## PF3D7_1357700 U3 small nucleolar RNA-associated protein 21, putative, Plasmodium falciparum

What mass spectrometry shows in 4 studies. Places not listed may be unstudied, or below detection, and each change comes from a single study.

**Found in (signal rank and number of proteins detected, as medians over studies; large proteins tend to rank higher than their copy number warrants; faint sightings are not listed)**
asexual blood stage (Plasmodium falciparum with Homo sapiens) | no. 1300 of 5900 (1 study)
gametocytes | no. 1500 of 4300 (1 study)
cultured cells | no. 1500 of 3800 (2 studies, 1100 to 1900)
cultured cells (Plasmodium falciparum with Homo sapiens) | no. 1600 of 2500 (1 study)